Metabolites in Plasmodium falciparum 3D7 trophozoite-infected human red blood cells

Human red blood cells infected with trophozoite-stage Plasmodium falciparum (strain 3D7) were enriched magnetically and extracted in cold methanol without drug treatment. The extracts were profiled by reversed-phase liquid chromatography–mass spectrometry in negative ion mode. The material combines the host red cell and the parasite growing inside it.

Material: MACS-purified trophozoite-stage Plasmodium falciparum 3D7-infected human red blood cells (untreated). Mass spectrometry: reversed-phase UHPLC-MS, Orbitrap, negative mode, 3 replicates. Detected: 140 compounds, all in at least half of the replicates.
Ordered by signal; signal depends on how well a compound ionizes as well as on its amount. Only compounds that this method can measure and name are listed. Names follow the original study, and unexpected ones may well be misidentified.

Glutamic acid; Lactic acid; 2,3-Bisphosphoglyceric acid; Aspartic acid; dGTP or ATP; Malic acid; Glutathione; Cytidine; Leucine.
N-Carbamoylaspartic acid; Isoleucine; Succinic acid or Methylmalonic acid; Glutathione disulfide; UTP; Pro-Asp; Phenylalanine; Glutamine; 3-Phosphoglyceric acid.
Tyrosine; Pyroglutamic acid; Citric acid or Isocitric acid; Pyruvic acid; Valine; Glycerol 3-phosphate; NAD+; dGDP or ADP; Hypoxanthine.
4-Phosphopantothenic acid; Fructose 1,6-bisphosphate; Fructose 6-phosphate or Glucose 1-phosphate; CDP-ethanolamine; Gluconic acid; Maleic acid; UMP; 2-Oxoglutaric acid; Methionine.
UDP-glucose; Hexose; CTP; dTTP; UDP-N-acetylglucosamine; Dihydroxyacetone phosphate; GABA; GTP; Asparagine.
Phosphoserine; IMP; Pipecolic acid; dGMP or AMP; 6-Phosphogluconic acid; Proline; Ribose 5-phosphate; UDP; NADP+.
Phosphoenolpyruvic acid; Citramalic acid; Dihydroorotic acid; GMP; Tryptophan; Inosine; Pro-Glu; Threonine or Homoserine; S-Adenosylhomocysteine.
Fumaric acid; Hydroxyproline or Aminolevulinic acid; Serine; dATP; N-Acetylalanine; Ribose phosphate; N-Acetylglutamic acid; Pyridoxine; PRPP.
Lysine; CMP; Thiamine; Orotic acid; dCTP; Sedoheptulose 1-phosphate or Sedoheptulose 7-phosphate; Asp-Leu-His; GDP; Guanine.
Sedoheptulose 1,7-bisphosphate; Alanine or Sarcosine; Histidine; CDP; Glucosamine 1-phosphate or Glucosamine 6-phosphate; Ribulose 5-phosphate; Ser-Asp; Gluconolactone; Deoxyuridine.
NADPH; Folic acid; Nicotinic acid; Val-Asp; Pro-Glu-Glu; dTDP; Acetyl-CoA; Glyceric acid; Octulose phosphate.
Octulose bisphosphate; 4-Pyridoxic acid; Asp-Leu-Ser; Ribose; Guanosine; Leu-Asp; CDP-choline; Pro-Val-Asn-Phe; Thiamine pyrophosphate.
N-Acetylornithine; N-Acetylglucosamine 1-phosphate or N-Acetylglucosamine 6-phosphate; N-Acetylaspartic acid; Xanthosine; Pantothenic acid; UDP-glucuronic acid; dCMP; ADP-glucose; Decanoyl-CoA.
dCDP; NADH; CoA; 2-Dehydrogluconic acid; Acetyllysine; FAD; N-Acetylglutamine; NMN; Pro-Glu-Glu-Lys.
XMP; Ser-Ile-Asp; Argininosuccinic acid; dAMP; dTMP; cAMP; Orotidine 5'-monophosphate; Uridine; 4-Phosphopantetheine.
Thymidine; Biotin; FMN; Succinyl-CoA or Methylmalonyl-CoA; Indole.

Lactic acid and 2,3-bisphosphoglyceric acid rank near the top, reflecting the glycolytic metabolism of the host red cell and the parasite. N-carbamoylaspartic acid and dihydroorotic acid are intermediates of the parasite's de novo pyrimidine synthesis, which it relies on because it cannot salvage pyrimidines.